# Cysteine proteinase (LOC100778716), Glycine max

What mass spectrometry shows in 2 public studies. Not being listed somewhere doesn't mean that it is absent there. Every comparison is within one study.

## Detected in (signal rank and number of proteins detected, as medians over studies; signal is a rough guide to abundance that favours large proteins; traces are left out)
• root  no. 2300 of 5500 (1 study)
• radicle  no. 1800 of 3100 (1 study)

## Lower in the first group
• flooding (2 days) vs non-flooded, in wild type [roots including hypocotyl of 4-day-old soybean seedlings, cultivar Enrei]: 3.3-fold (n=3)
• flooding (2 days) vs non-flooded, in mutant line [roots including hypocotyl of 4-day-old soybean seedlings, flooding-tolerant mutant line]: 3.1-fold (n=3)